== PARG poly(ADP-ribose) glycohydrolase in Sus scrofa ==

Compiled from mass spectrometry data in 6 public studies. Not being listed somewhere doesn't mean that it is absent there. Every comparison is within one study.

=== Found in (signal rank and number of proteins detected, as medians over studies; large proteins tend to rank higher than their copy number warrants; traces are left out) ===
  pituitary gland: no. 3000 of 6400 (1 study)
  granulosa cells: no. 2800 of 4300 (1 study)
  pancreatic ductal organoids: no. 3900 of 8300 (1 study)
  lung: no. 3900 of 6100 (1 study)
  pancreas: no. 4300 of 6500 (2 studies, 4200 to 4500)